Title: SHMT2, Serine hydroxymethyltransferase in Macaca fascicularis

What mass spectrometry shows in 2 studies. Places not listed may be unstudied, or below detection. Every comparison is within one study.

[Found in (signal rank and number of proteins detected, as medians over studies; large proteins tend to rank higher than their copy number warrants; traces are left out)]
* spinal cord — #2600 of 5200 (1 study)
* cerebral cortex — #2700 of 5300 (1 study)

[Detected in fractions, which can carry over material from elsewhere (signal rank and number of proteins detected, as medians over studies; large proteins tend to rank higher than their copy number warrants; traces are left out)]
* cerebral cortex, synaptosomes — #1000 of 7900 (1 study)